Metabotropic glycine receptor (Gpr158), Rattus norvegicus

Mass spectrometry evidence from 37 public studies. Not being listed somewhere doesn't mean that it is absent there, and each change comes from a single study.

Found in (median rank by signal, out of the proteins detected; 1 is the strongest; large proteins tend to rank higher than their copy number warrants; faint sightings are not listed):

- cerebellum molecular layer  rank 540 of 5100 (1 study)
- frontal cortex  rank 680 of 5800 (2 studies, 580 to 770)
- lateral septum  rank 560 of 3800 (1 study)
- cerebral cortex  rank 620 of 3900 (1 study)
- neocortex  rank 640 of 3300 (1 study)
- medial amygdala  rank 850 of 4500 (1 study)
- hippocampus  rank 840 of 4200 (10 studies, middle half 620 to 910)
- cerebellar white matter  rank 920 of 4900 (1 study)
- nucleus accumbens  rank 1000 of 5900 (2 studies, 870 to 1200)
- medial prefrontal cortex  rank 1100 of 4500 (1 study)
- brain  rank 1100 of 3300 (7 studies, 580 to 1300)
- spinal cord  rank 2000 of 6200 (3 studies, 1200 to 2300)
- neurointermediate lobe of pituitary  rank 2300 of 7400 (2 studies, 1800 to 2800)
- visual cortex  rank 1200 of 1900 (1 study)
- INS-1E cells  rank 6400 of 10000 (1 study)

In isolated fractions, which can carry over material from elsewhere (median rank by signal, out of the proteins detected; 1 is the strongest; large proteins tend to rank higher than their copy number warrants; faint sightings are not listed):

- hippocampus, synaptoneurosomes  rank 360 of 3800 (1 study)
- frontal cortex, synaptosomes  rank 550 of 6700 (1 study)
- prefrontal cortex, synaptosomes  rank 320 of 1800 (1 study)
- cultured neurons, membranes  rank 390 of 2300 (1 study)
- striatum, membranes  rank 420 of 2400 (1 study)

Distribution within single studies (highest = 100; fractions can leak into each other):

- brain 100

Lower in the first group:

- thapsigargin 200 nM (16 h) vs untreated [rat INS-1E insulinoma cells]: 1.4x (n=2)
- thapsigargin 200 nM (24 h) vs untreated [rat INS-1E insulinoma cells]: 1.5x (n=2)

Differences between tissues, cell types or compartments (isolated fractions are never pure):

- synaptic vesicle fraction vs synaptosome fraction [Rattus norvegicus brain]: 3.3x lower (n=3)
- brain vs liver [Rattus norvegicus]: quantified only in brain (n=3)
- nucleus vs total lysate [Rattus norvegicus INS-1E cells]: 2.7x higher (n=3)
- liver vs brain [Rattus norvegicus]: quantified only in brain (n=8, technical repeats)